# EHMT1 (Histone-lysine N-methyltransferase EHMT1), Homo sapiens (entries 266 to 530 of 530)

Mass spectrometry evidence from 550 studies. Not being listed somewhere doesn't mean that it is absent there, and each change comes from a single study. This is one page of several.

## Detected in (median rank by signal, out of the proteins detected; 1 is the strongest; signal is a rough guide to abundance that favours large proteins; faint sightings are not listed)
KCNR cells [rank 4300 of 8700 (1 study)]
MOLM-13 cells [rank 4000 of 7600 (2 studies, 3200 to 4800)]
iPSC-derived midbrain progenitor cells [rank 3700 of 6700 (1 study)]
PL-21 cells [rank 3500 of 5700 (1 study)]
Ewing sarcoma cells [rank 3900 of 7300 (1 study)]
osteosarcoma cells [rank 3900 of 7100 (1 study)]
luminal progenitor cells [rank 3500 of 5800 (1 study)]
EA.hy926 cells [rank 4100 of 7900 (2 studies, 3500 to 4700)]
Flp-In 293 cells [rank 4000 of 7700 (1 study)]
THP-1 macrophages (Homo sapiens with Vaccinia virus) [rank 3900 of 7200 (1 study)]
hESC-derived organoids [rank 3900 of 7200 (1 study)]
ME-1 cells [rank 3500 of 5800 (1 study)]
HT-29 cells [rank 4300 of 8300 (4 studies, 2700 to 5100)]
SK-BR-3 cells [rank 3500 of 5600 (1 study)]
SW1463 cells [rank 4300 of 8600 (1 study)]
A549-ACE2 cells [rank 3700 of 6300 (1 study)]
glioblastoma cells [rank 4400 of 8700 (2 studies, 1800 to 6900)]
PANC-1 cells [rank 4300 of 8200 (2 studies, 3600 to 4900)]
PC-3 cells [rank 4100 of 7500 (4 studies, 3400 to 6000)]
IGROV1 cells [rank 3400 of 5200 (1 study)]
A549-ACE2 cells (Homo sapiens with Severe acute respiratory syndrome-related coronavirus) [rank 3300 of 4800 (1 study)]
skin fibroblasts [rank 3800 of 6500 (2 studies, 2000 to 5600)]
A375 cells [rank 3900 of 6800 (7 studies, 2900 to 4400)]
AsPC-1 cells [rank 3900 of 6700 (1 study)]
NCI-H292 cells [rank 3700 of 6000 (1 study)]
CD4+ CAR-T cells [rank 3400 of 5100 (1 study)]
T24 cells [rank 4200 of 7700 (2 studies, 3600 to 4800)]
BT-474 cells [rank 3700 of 6100 (3 studies, 3300 to 4200)]
dermal microvascular endothelial cells [rank 3900 of 6700 (2 studies, 3700 to 4100)]
mesangial cells [rank 4000 of 6800 (1 study)]
TT cells [rank 4300 of 8100 (1 study)]
CD8+ CAR-T cells [rank 3800 of 6400 (1 study)]
NCI-H660 cells [rank 4700 of 9500 (1 study)]
H4 cells [rank 3400 of 5100 (1 study)]
peripheral blood mononuclear cells [rank 3600 of 5500 (2 studies, 3200 to 4000)]
HFFF2 cells (Homo sapiens with Human betaherpesvirus 5) [rank 4000 of 6800 (1 study)]
mesenchymal stem cells [rank 4000 of 6900 (2 studies, 3700 to 4300)]
LP-1 cells [rank 4400 of 8100 (1 study)]
granulosa cells [rank 3700 of 5700 (1 study)]
A549-ACE2 cells (Homo sapiens with Severe acute respiratory syndrome coronavirus 2) [rank 3600 of 5500 (2 studies, 3300 to 3900)]
NCI-H1975 cells [rank 4300 of 7900 (1 study)]
OPM-2 cells [rank 4400 of 8100 (1 study)]
prostate cancer organoids [rank 4100 of 7100 (1 study)]
astrocytes [rank 3700 of 5600 (1 study)]
brain endothelial cells [rank 4500 of 8500 (1 study)]
fibroblasts (Homo sapiens with human cytomegalovirus) [rank 4000 of 6600 (1 study)]
iPSC-derived microglia [rank 4000 of 6500 (1 study)]
astrocytes (Homo sapiens with Severe acute respiratory syndrome coronavirus 2) [rank 3700 of 5600 (1 study)]
tumor pericytes [rank 3700 of 5600 (1 study)]
naive T cells [rank 3700 of 5400 (1 study)]
RCC4 cells [rank 4000 of 6300 (1 study)]
bone marrow plasma cells [rank 3900 of 5900 (1 study)]
HFFF2 cells [rank 4100 of 6700 (1 study)]
iPSC-derived retinal pigment epithelium [rank 4400 of 7600 (1 study)]
HUVEC [rank 4400 of 7500 (4 studies, 3800 to 4700)]
cardiac organoids [rank 4100 of 6600 (1 study)]
iPSC-derived endothelial cells [rank 4200 of 6700 (1 study)]
leukemic stem/progenitor cells [rank 4500 of 7800 (1 study)]
cholangiocytes [rank 4400 of 7500 (1 study)]
aortic endothelial cells [rank 4800 of 8600 (1 study)]
DU145 cells [rank 4000 of 6000 (1 study)]
pleura [rank 3800 of 5500 (1 study)]
MV4-11 cells [rank 4200 of 6700 (5 studies, 1900 to 4400)]
mammary xenograft tumor (Homo sapiens with Mus musculus) [rank 4700 of 8100 (1 study)]
memory T cells [rank 3900 of 5500 (1 study)]
AC16 cells [rank 4200 of 6500 (2 studies, 4000 to 4400)]
BLM cells [rank 4600 of 7700 (1 study)]
KM12 cells [rank 4300 of 6700 (1 study)]
lung endothelial cells [rank 4900 of 8500 (1 study)]
pancreas [rank 4200 of 6200 (1 study)]
breast [rank 4000 of 5900 (1 study)]
MEG-01 cells [rank 4500 of 7300 (2 studies, 4400 to 4700)]
HUVEC-CS cells [rank 4100 of 5900 (1 study)]
Jurkat cells [rank 4700 of 7700 (5 studies, 3300 to 5800)]
MCF10A cells [rank 4600 of 7200 (5 studies, 3600 to 5800)]
BJ-5ta cells [rank 4300 of 6400 (1 study)]
WM239A cells [rank 4600 of 7200 (1 study)]
kidney endothelial cells [rank 5000 of 8500 (1 study)]
metastatic pancreatic ductal adenocarcinoma tumor [rank 4500 of 7000 (1 study)]
pericytes (Homo sapiens with Human immunodeficiency virus 1 with Severe acute respiratory syndrome coronavirus 2) [rank 4400 of 6500 (1 study)]
COR-L24 cells [rank 5000 of 8500 (1 study)]
LPS141 cells [rank 4500 of 6600 (1 study)]
midbrain organoids [rank 4300 of 6300 (1 study)]
pericytes (Homo sapiens with Severe acute respiratory syndrome coronavirus 2) [rank 4400 of 6500 (1 study)]
LNCaP cells [rank 4500 of 6700 (3 studies, 3300 to 4600)]
pericytes [rank 4500 of 6500 (1 study)]
retinal pigment epithelium [rank 4700 of 7100 (1 study)]
NCI-H2030 cells [rank 4900 of 7900 (1 study)]
SK-MEL-2 cells [rank 5000 of 8000 (1 study)]
umbilical vein endothelial cells [rank 4600 of 6700 (1 study)]
colorectal tumor [rank 5800 of 10000 (1 study)]
liver endothelial cells [rank 5400 of 8400 (1 study)]
cardiac endothelial cells [rank 5400 of 8400 (1 study)]
blood outgrowth endothelial cells [rank 5600 of 8300 (1 study)]
endothelial colony forming cells [rank 5600 of 8300 (1 study)]
head and neck squamous cell carcinoma tumor [rank 6300 of 9200 (1 study)]

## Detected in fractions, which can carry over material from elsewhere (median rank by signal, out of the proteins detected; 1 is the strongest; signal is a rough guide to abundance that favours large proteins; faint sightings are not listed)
RPMI 8226 cells, cell surface [rank 150 of 3400 (1 study)]
AMO-1 cells, cell surface [rank 150 of 3300 (1 study)]
RPE1 cells, chromatin [rank 520 of 4600 (1 study)]
Huh7 cells, nucleus [rank 600 of 4200 (1 study)]
HEK293 cells, polysome fractions 11-20 [rank 450 of 2300 (1 study)]
fibroblasts, nucleus [rank 1200 of 6600 (1 study)]
fibroblasts, nucleus (Homo sapiens with Murine respirovirus) [rank 1200 of 6600 (1 study)]
HEK293 cells, polysome fractions 9-10 [rank 820 of 2900 (1 study)]
kidney organoids, extracellular matrix [rank 950 of 3500 (1 study)]
KBM-7 cells, chromatin [rank 910 of 3200 (1 study)]
HEK293 cells, chromatin [rank 1200 of 4500 (1 study)]
HEK293F cells, nucleus [rank 1400 of 5100 (1 study)]
foreskin fibroblasts, nucleus [rank 1300 of 4500 (1 study)]

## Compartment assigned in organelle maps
nucleus [NCI-H1568 cells, NCI-H1975 cells, NCI-H2009 cells, NCI-H727 cells, HEK293 cells, SGBS preadipocytes, iNeurons]
chromatin [U2OS cells, A549 cells]
nucleus, including speckles [HCC827 cells, NCI-H322 cells, U251 cells]

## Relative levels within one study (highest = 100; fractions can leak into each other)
endometrium cancer cell lines 100, bone cancer cell lines 94, autonomic ganglia cancer cell lines 87, esophagus cancer cell lines 86, down to biliary tract cancer cell lines 39
MDA-MB-453 cells 100, HCC1599 cells 67, HCC2157 cells 63, BT-549 cells 57, down to HCC1937 cells 49
induced pluripotent stem cells 100, embryoid bodies 97, foreskin fibroblasts 33
induced pluripotent stem cells 100, RKO cells 59, HT-29 cells 54
KG-1a cells 100, ML-2 cells 98, RS4;11 cells 96, PLB-985 cells 93, down to ME-1 cells 43
KYSE-270 cells 100, SU.86.86 cells 93, TT cells 63, COR-L24 cells 48
induced pluripotent stem cells 100, HUVEC 12, iPSC-derived endothelial cells 11
CAL-33 cells 100, SK-N-AS cells 71, HEK293T cells 50, Jurkat cells 21
MCF7 cells 100, SK-MEL-147 cells 98, K562 cells 68, NCI-H1975 cells 65, down to A431 cells 38
MIA PaCa-2 cells 100, HPAC cells 79, SW1990 cells 55, AsPC-1 cells 52, down to PANC-1 cells 20
fractions of neural stem cells: nucleus 100, whole 35, cytosol 11
fractions of HEK293T cells: whole 100, microsomes 72, SEC61b-positive ER membrane vesicles 33
fractions of MDA-MB-231 cells: large extracellular vesicles 100, motile vesicles 22, small extracellular vesicles 18, blebbisomes 9

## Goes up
human BT-549 breast cancer cells vs human MCF-10A breast epithelial cells; BT-549 triple-negative breast cancer cells vs non-tumorigenic MCF-10A cells: 21x (n=9)
brain microvessels isolated from post-mortem human cortex; development group (neonates and infants) vs children and adults: 1.8x (n=10)
human HEK293T cells; chronic heat stress 39 °C for 4 days vs 37 °C, wild type: 1.6x (n=3)
human HEK293T cells; cPDS vs untreated: 1.6x (n=5)
human induced pluripotent stem cells 201B7 vs human dermal fibroblasts HDF1388 in culture; iPSC 201B7 vs parental dermal fibroblasts: 3x (n=3)
early-stage non-small cell lung cancer tumours; large cell carcinoma vs adenocarcinoma: 1.3x (n=22)
early-stage non-small cell lung cancer tumours; large cell neuroendocrine carcinoma vs adenocarcinoma: 1.7x (n=10)
human MDA-MB-231 breast cancer cells vs human MCF-10A breast epithelial cells; MDA-MB-231 triple-negative breast cancer cells vs non-tumorigenic MCF-10A cells: 12x (n=9)
laser-microdissected cells from formalin-fixed prostate tissue of a patient with signet ring cell carcinoma; signet ring carcinoma cells vs non-cancerous epithelial cells: 1.6x (n=3)

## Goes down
human 22Rv1 prostate cancer cells; PeS-9 (4 µM, 48 h) vs DMSO vehicle: 2x (n=3)
human A549 cells; PR8 wild-type influenza A virus infection vs mock: 1.5x (n=6)
human A549 cells; PR8 virus with NS1 F103/M106 infection vs mock: 1.7x (n=6)
human A549 lung adenocarcinoma cells; bleomycin (60 ug/mL, 72 h) vs DMSO control: 2x (n=5)
human A549 cells; influenza A virus infection (18 h) vs mock: 1.7x (n=3)
human cerebral organoids derived from stem cells; day 70 vs day 0 of differentiation: 1.4x (n=4)
human cerebral organoids derived from stem cells; day 120 vs day 0 of differentiation: 1.7x (n=4)
differentiated epithelial cells of human colon organoids grown in vitro vs stem cells of human colon organoids grown in vitro; differentiated cells vs stem cells: 1.7x (n=3)
primary human coronary artery endothelial cells cultured for 7 days; 1% O2 vs 20% O2 for 7 days: quantified only in 20% O2 (n=5)
10-week cortical organoids differentiated from human induced pluripotent stem cells vs human induced pluripotent stem cells (UCLiOO017-A-1 line); cortical organoids (IDMA medium) vs undifferentiated iPSCs: 5.4x (n=3)
10-week cortical organoids differentiated from human induced pluripotent stem cells vs human induced pluripotent stem cells (UCLiOO017-A-1 line); cortical organoids (BrainPhys medium) vs undifferentiated iPSCs: 15x (n=3)
cultured human cells; covalent PIN1 inhibitor CL41 vs DMSO: 1.3x (n=2)
patient-derived GNS166 glioma stem cells cultured as adherent neural stem cell cultures; 5 µM FRB44 vs untreated: 2.1x (n=4)
patient-derived GNS166 glioma stem cells cultured as adherent neural stem cell cultures; 5 µM FRB56 vs untreated: 2.1x (n=4)
human HCC827 lung adenocarcinoma cells; gefitinib-resistant HCC827/GR vs parental HCC827: 1.6x (n=3)
human HCT116 cells with auxin-inducible degron-tagged UPF1; auxin-induced UPF1 depletion (24 h) vs DMSO: 1.6x (n=4)
human HEK293T cells; MG132 vs DMSO in cysteine-free medium: 1.7x (n=4)
human HT29 colorectal cancer cells; PHD2 and GSTP1 double knockout vs control: 2.1x (n=3)
human Huh7 hepatoma cells; 10 mM FAC with copper vs untreated: 1.5x (n=4)
NP-40-insoluble fraction of human IMR90 lung fibroblasts; replicative senescent vs proliferative: 1.6x (n=4)
NP-40-insoluble fraction of human IMR90 lung fibroblasts; replicative senescent vs proliferative, both ATP-supplemented: 1.6x (n=4)
proliferative early-passage human IMR90 lung fibroblasts; Inflachromene (5 days) vs untreated: 2.4x (n=3)
proliferative early-passage human IMR90 lung fibroblasts; DMAG-17 (3 days) vs untreated: 1.6x (n=3)
proliferative early-passage human IMR90 lung fibroblasts; serum starvation (0.01% FBS, 1 day) vs complete medium: 1.7x (n=3)
induced hepatocytes differentiated from human iPSCs in culture vs human induced pluripotent stem cells; induced hepatocytes vs iPSCs, both control: 2.3x (n=5)
human hiPSC-derived Ngn2-induced neurons vs human hiPSCs; Ngn2-induced neurons (18 days) vs hiPSCs: 3.2x (n=2)
H9 human embryonic stem cells differentiating into induced neurons by NGN2 induction; day 1 vs day 0 of neuronal differentiation: 1.7x (n=2)
H9 human embryonic stem cells differentiating into induced neurons by NGN2 induction; day 2 vs day 0 of neuronal differentiation: 2.3x (n=2)
H9 human embryonic stem cells differentiating into induced neurons by NGN2 induction; day 4 vs day 0 of neuronal differentiation: 2.9x (n=2)
H9 human embryonic stem cells differentiating into induced neurons by NGN2 induction; day 6 vs day 0 of neuronal differentiation: 2.8x (n=2); this study has 3 more such comparisons
human iPSC-derived NGN2-induced glial-free excitatory neurons (igNeurons) differentiated from iPSCs; 9 days of differentiation vs undifferentiated iPSCs: 1.8x (n=3)
human iPSC-derived NGN2-induced glial-free excitatory neurons (igNeurons) differentiated from iPSCs; day 40 neurons vs undifferentiated iPSCs: 7.9x (n=3)
human iPSC-derived cells carrying doxycycline-inducible NGN2, cultured feeder-free; day 7 of neuronal induction vs undifferentiated iPSCs: 2.7x (n=3)
human iPSC-derived cells carrying doxycycline-inducible NGN2, cultured feeder-free; day 14 of neuronal induction vs undifferentiated iPSCs: 2.3x (n=3)
human iPSC-derived cardiomyocytes; day 60 vs day 5 of maturation, cTnC D65A mutant: quantified only in D65A day 5 (n=3)
human iPSC-derived endothelial cells vs human induced pluripotent stem cells; iPSC-derived endothelial cells (day 21) vs undifferentiated iPSCs: 6.6x (n=3)
human induced pluripotent stem cells differentiated into keratinocytes in culture; day 17 of differentiation vs day 0: 1.7x (n=5)
human KOLF2.1J iPSCs differentiated into neurons in culture; day 10 of neuronal differentiation vs undifferentiated iPSCs: 2.4x (n=5)
human KOLF2.1J iPSCs differentiated into neurons in culture; day 14 of neuronal differentiation vs undifferentiated iPSCs: 2.8x (n=5)
human KOLF2.1J iPSCs differentiated into neurons in culture; day 21 of neuronal differentiation vs undifferentiated iPSCs: 3x (n=5)
human KOLF2.1J iPSCs differentiated into neurons in culture; day 28 of neuronal differentiation vs undifferentiated iPSCs: 4x (n=5)
human Ff-I01 iPSCs differentiated into hepatocyte-like cells in 2D culture; day 4 of differentiation vs day 0 iPSCs: 2.5x (n=2)
human Ff-I01 iPSCs differentiated into hepatocyte-like cells in 2D culture; day 9 of differentiation vs day 0 iPSCs: 1.4x (n=3)
human Ff-I01 iPSCs differentiated into hepatocyte-like cells in 2D culture; day 11 of differentiation vs day 0 iPSCs: 1.5x (n=3)
human Ff-I01 iPSCs differentiated into hepatocyte-like cells in 2D culture; day 13 of differentiation vs day 0 iPSCs: 2.2x (n=3); this study has 2 more such comparisons
human JeKo-1 mantle cell lymphoma cells with CRISPR activation; CTL019 CAR-T cells (3 days) vs no CAR-T cells, non-targeting control: 1.6x (n=3)
human K562 cells with SNORD127 gene inactivated; PMA vs untreated, in SNORD127-inactivated cells: 1.6x (n=3)
human K562 cells with SNORD98 gene inactivated; PMA vs untreated, in SNORD98-inactivated cells: 1.5x (n=4)
immortalized human KM155C25 skeletal muscle satellite cells; differentiation day 4 (96 h) vs proliferating myoblasts (day -1): 1.4x (n=3)
human LNCaP cells grown in charcoal-stripped serum medium; 10 nM R1881 vs ethanol vehicle: 1.6x (n=3)
human LUHMES cells differentiated towards neurons in culture; day 15 of differentiation vs day 0, wild type: 1.7x (n=3)
human MDA-MB-231 breast cancer cells; palbociclib (7 days) vs DMSO, in serum-containing medium: 1.6x (n=2)
human MDA-MB-231 breast cancer cells; palbociclib (7 days) vs DMSO, serum-free medium for the last 24 h: 1.5x (n=3)
human MDA-MB-231 triple-negative breast cancer cells; TR-57 (150 nM, 48 h) vs DMSO vehicle: 1.7x (n=11)
human MDA-MB-231 triple-negative breast cancer cells; radioresistant vs parental (radiosensitive): 3.7x (n=3)
human OMM2.5 uveal melanoma cells expressing Cas9 with a doxycycline-inducible CDS2 sgRNA; doxycycline-induced CDS2 knockout vs DMSO vehicle: 1.4x (n=3)
human pancreatic ductal adenocarcinoma cells; JWJ-01-306 (5 days) vs DMSO: 1.8x (n=3)
human pancreatic ductal adenocarcinoma cells; sotorasib plus JWJ-01-306 vs sotorasib alone (5 days): 1.5x (n=3)
pancreatic cells differentiated in vitro from human embryonic stem cell line HUES8; day 59 duct-like organoids vs day 13 pancreatic progenitors: 1.5x (n=3)
human PaTu-8902 pancreatic cancer cells; 5 uM brequinar (7 days) vs DMSO: 1.5x (n=3)
human PC3 prostate cancer cells vs human RWPE-1 benign prostate epithelial cells; PC3 prostate cancer cells vs benign RWPE-1 cells, both in MEM: 1.9x (n=3)
human ReNcell neural stem cells differentiated into neurons; day 8 vs day 0 of neuronal induction, 2D culture: 1.9x (n=2)
human ReNcell neural stem cells differentiated into neurons; day 18 vs day 0 of neuronal induction, 2D culture: 2.2x (n=2)
human SH-SY5Y neuroblastoma cells; retinoic acid then retinoic acid plus TPA in 3% FBS for 6 days vs undifferentiated: 1.5x (n=3)
human SH-SY5Y neuroblastoma cells; differentiation for 10 days vs undifferentiated, wild type: 1.6x (n=3)
human SKBR3 cells; 10-fold excess cysteine vs complete medium (24 h): 2.2x (n=3)
PMA-differentiated human THP-1 macrophages vs human THP-1 cells; PMA-differentiated M0 macrophages vs undifferentiated THP-1 monocytes: 1.6x (n=3)
human VL-17A cells (HepG2 derivative overexpressing alcohol dehydrogenase and CYP2E1); 100 mM ethanol for 48 h vs untreated: 1.6x (n=5)
human WERI-RB1 retinoblastoma cells; etoposide-resistant WERI-ETOR vs parental WERI-RB1: 1.8x (n=5)
human WI-38 fibroblast cells; aging vs control: 1.8x

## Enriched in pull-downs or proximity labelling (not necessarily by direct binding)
streptavidin pull-downs of biotinylated proteins from human A549 cells expressing BRD9-TurboID vs streptavidin pull-downs of biotinylated proteins from human A549 cells expressing mCherry-TurboID; BRD9-TurboID vs mCherry-TurboID control: 3.9x (n=3)
anti-p62 immunoprecipitates from human A549 cells vs IgG control immunoprecipitates from human A549 cells; p62 pull-down vs IgG control, untreated cells: 23x (n=4)
anti-EZH2 pull-downs from human DIPG007 diffuse midline glioma cells vs anti-IgG control pull-downs from human DIPG007 diffuse midline glioma cells; EZH2 pull-down vs IgG control: 5.4x (n=3)
engineered vascular tissues (fibrin-based 3D hydrogels) from primary human aortic smooth muscle cells, deglycosylated; guanidine-extracted ECM-enriched fraction vs tissue lysis buffer soluble fraction: 5.3x (n=7)
anti-RING1B pull-downs from human fibroblasts vs anti-IgG pull-downs from human fibroblasts; RING1B pull-down vs IgG control, quiescent cells: quantified only in Quiescent RING1B (n=3)
streptavidin BioID pull-downs from human HEK293 T-REx Flp-In cells; BirA*-ALKBH5 pull-down vs BirA* alone: 2.3x (n=3)
anti-FLAG pull-downs from human HAP1 cells; HDAC1-FLAG pull-down vs control pull-down: 71x (n=3)
nascent DNA iPOND pull-downs from human HCT116 cells; EdU-biotin nascent DNA pull-down vs no biotin-azide control: quantified only in untreated (n=3)
anti-Strep pull-downs from human HEK293 Flp-In T-REx cells inducibly expressing SH-tagged bait; SH-SZT2 pull-down (starved) vs SH-GFP pull-down: quantified only in SZT2 starved (n=6)
anti-FLAG pull-downs from human HEK293 cells stably expressing FLAG-HA-EPOP vs anti-FLAG pull-downs from human HEK293 cells stably expressing FLAG-HA-GFP; EPOP wild-type pull-down vs GFP alone: 2.2x (n=4)
anti-FLAG pull-downs from human HEK293 cells stably expressing FLAG-HA-EPOP vs anti-FLAG pull-downs from human HEK293 cells stably expressing FLAG-HA-GFP; EPOP L40A pull-down vs GFP alone: 3x (n=4)
anti-FLAG pull-downs from human HEK293 cells stably expressing FLAG-HA-EPOP vs anti-FLAG pull-downs from human HEK293 cells stably expressing FLAG-HA-GFP; EPOP C-terminal mutant pull-down vs GFP alone: 2.2x (n=4)
streptavidin pull-downs from human HEK293 cells; EHMT2-BirA*Flag pull-down vs BirA*Flag alone: quantified only in EHMT2 BioID (n=3)
streptavidin pull-downs from human HEK293 cells; tLT330-BirA*Flag pull-down vs BirA*Flag alone: 3.2x (n=3)
GFP-Trap pull-downs from nuclear-enriched extracts of human HEK293 Flp-In T-REx cells; eGFP-FAN1 pull-down vs parental cells without GFP-FAN1: 3.8x (n=4)
human HEK293T cells, nucleus proximity-labeling samples; BmTyr with Cu labeling vs untransfected: quantified only in BmTyr Cu (n=3)
streptavidin pull-downs of biotinylated proteins from human HEK293T cells; N-terminal BirA-PAX3-FOXO1 proximity labelling vs BirA alone: 2.3x (n=4)
anti-GFP chromatin pull-downs from human HEK293T cells with doxycycline-induced GFP-tagged protein; ZBTB7A-GFP pull-down vs GFP alone: quantified only in ZBTB7A-GFP (n=2)
anti-GFP pull-downs from human HEK293T cells transiently expressing GFP-fusion proteins; GFP-TRIB2 pull-down vs GFP alone: 2.9x (n=3)
streptavidin pull-downs of biotinylated proteins from human HEK293T cells expressing miniTurbo fusions; MAFG miniTurbo pull-down (DMSO) vs NLS-miniTurbo control: 18x (n=2)
immunoprecipitates from human induced pluripotent stem cells; anti-G9a pull-down vs control IgG pull-down: quantified only in G9a IP (n=3, technical repeats)
streptavidin pull-downs after antibody-targeted ProtA-Turbo biotinylation in human MCF7 cells; H3K9me3-targeted ProtA-Turbo vs IgG-targeted control: 87x (n=3)
streptavidin pull-downs of biotinylated proteins from human MRC-5/hTERT lung fibroblasts expressing TurboID fusions; IRF9-TurboID vs TurboID-GFP, both with IFN-α2 for 20 min: quantified only in IRF9 20 min (n=3)
streptavidin pull-downs of biotinylated proteins from human MRC-5/hTERT lung fibroblasts expressing TurboID fusions; IRF9-TurboID vs TurboID-GFP, both with IFN-α2 for 120 min: quantified only in IRF9 120 min (n=3)
anti-IgG, anti-CXXC1 and anti-SETD1 immunoprecipitations from human multiple myeloma cells; CXXC1 pull-down vs IgG control: quantified only in CXXC1 IP (n=4)
anti-EVI1 immunoprecipitates from nuclear lysates of human MUTZ3 cells vs IgG control immunoprecipitates from nuclear lysates of human MUTZ3 cells; EVI1 IP vs IgG IP, in 4x PLASS control cells: quantified only in EVI1 IP PLASS (n=3)
anti-EVI1 immunoprecipitates from nuclear lysates of human MUTZ3 cells vs IgG control immunoprecipitates from nuclear lysates of human MUTZ3 cells; EVI1 IP vs IgG IP, in 4x PLDLS cells: quantified only in EVI1 IP PLDLS (n=3)
neutravidin pull-downs of biotinylated proteins from human NB4 cells expressing BirA ligase; C/EBPα p42-BirA vs BirA alone: 4.4x (n=8)
neutravidin pull-downs of biotinylated proteins from human NB4 cells expressing BirA ligase; C/EBPα p30-BirA vs BirA alone: 3.1x (n=4)
human NCI-H69 small cell lung cancer cells; EZH2 ProtA-TurboID vs IgG control, after DMSO: 3.6x (n=3)
streptavidin pull-downs of biotinylated proteins from human RKO cells expressing TurboID-TRIM52 vs streptavidin pull-downs of biotinylated proteins from human RKO cells expressing TurboID-EGFP; TurboID-TRIM52 pull-down vs TurboID-EGFP pull-down, both untreated: 2.5x (n=3)
anti-GFP pull-downs from human U2OS (FRT) XPC-knockout cells expressing GFP-tagged proteins; XPC-GFP pull-down vs GFP-NLS pull-down, both UV-C irradiated: 9.2x (n=4)
immunoprecipitates from human U2OS cells; anti-SUMO2/3 IP vs control IgG IP, in SENP3 knockout cells: quantified only in KO SUMO2/3 IP (n=3)
streptavidin pull-downs after antibody-targeted ProtA-Turbo biotinylation in human U937 cells; H3K9me3-targeted ProtA-Turbo vs IgG-targeted control: 100x (n=3)
RIME chromatin pull-downs from human VCaP cells; SUMO2/3 pull-down vs IgG control pull-down, vehicle-treated: 48x (n=3)

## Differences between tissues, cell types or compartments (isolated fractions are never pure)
Homo sapiens; blood outgrowth endothelial cells vs umbilical vein endothelial cells, both untreated: 1.6x lower (n=3)
Homo sapiens CD4+ T cells; nucleus vs cytosol, resting cells: 5.9x higher (n=3)
Homo sapiens; fibroblasts vs iPSCs: 2.9x lower (n=3)
Homo sapiens; foreskin fibroblasts vs H9 embryonic stem cells: 1.6x lower (n=3)
Homo sapiens; foreskin fibroblasts vs HS980 embryonic stem cells: 1.4x lower (n=3)
Homo sapiens HEK293F cells; nuclear fraction vs cytoplasmic fraction: quantified only in nucleus input (n=4)
human HEK293T cells expressing cleavable epitope-tagged SEC61b; microsomes vs cell lysate: 1.4x lower (n=3)
Homo sapiens; HT-29 cells vs iPSCs: 1.8x lower (n=3)
Homo sapiens; HUVECs vs iPSCs: 5.9x lower (n=3)
Homo sapiens; hiPS cells vs HEK293 cells, both carrying inducible KRAB-dCas9: 2.5x higher (n=3)
sorted cells of the IDH1-mutant astrocytoma-derived line LGG275 after growth factor withdrawal; CD44-negative GLAST-negative oligodendrocyte-like cells vs CD44-positive GLAST-positive astrocyte-like cells: 1.6x higher (n=3)
human neural stem cells; nucleus vs whole cell input: 2.9x higher (n=4)
human neural stem cells; nucleus vs cytosol: 9.3x higher (n=4)
Homo sapiens; RKO cells vs iPSCs: 1.7x lower (n=3)

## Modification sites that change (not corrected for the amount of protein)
K659 acetylation (Q9H9B1): human HAP1 cells; HDAC3 knockout with catalytically inactive HDAC3 vs wild type: 1.6x higher (n=3)
K827 ubiquitination (GlyGly-Lys) (Q9H9B1): human A549-ACE2 cells; SARS-CoV-2 infection (24 h) vs mock: 2.5x lower (n=4)
S1004 phosphorylation (Q9H9B1): human retinal pigment epithelial cells; USP7 inhibitor (4 h) vs untreated: 1.3x higher (n=2)
S1048 phosphorylation (Q9H9B1): human ML-1 cells; 10% serum (10 min) vs untreated: 2.6x lower (n=4)
S1048 phosphorylation (Q9H9B1): human OVCAR5 ovarian cancer cells; cisplatin for 24 h vs untreated, V5 control cells: quantified only in V5 untreated (n=4)
S1276 phosphorylation (Q9H9B1): human retinal pigment epithelial cells; USP7 inhibitor (2 h) vs untreated: 1.5x higher (n=3)
S435 phosphorylation (Q9H9B1): human BL-2 Burkitt lymphoma cells; 30 min anti-IgM stimulation vs unstimulated, both with DMSO solvent: 2.4x lower (n=2)
S435 phosphorylation (Q9H9B1): human RPE1 epithelial cells; DYRK1B-SFB overexpression (doxycycline, 36 h) vs DYRK1B control line: 1.5x higher (n=2)
S435 phosphorylation (Q9H9B1): human SW-480 colorectal adenocarcinoma cells; LB-100 (4 µM, 12 h) vs untreated: 2.1x higher (n=4)
T311 phosphorylation (Q9H9B1): human BL-2 Burkitt lymphoma cells; 30 min anti-IgM stimulation vs unstimulated, both with DMSO solvent: 2x lower (n=2)
T652 phosphorylation (Q9H9B1): human RPE-1 retinal pigment epithelial cells; DYRK1A(WT)-SFB overexpression vs parental: 2.3x higher (n=4)
T652 phosphorylation (Q9H9B1): human RPE-1 retinal pigment epithelial cells; kinase-dead DYRK1A(K188R)-SFB vs wild-type DYRK1A-SFB overexpression: 3.3x lower (n=4)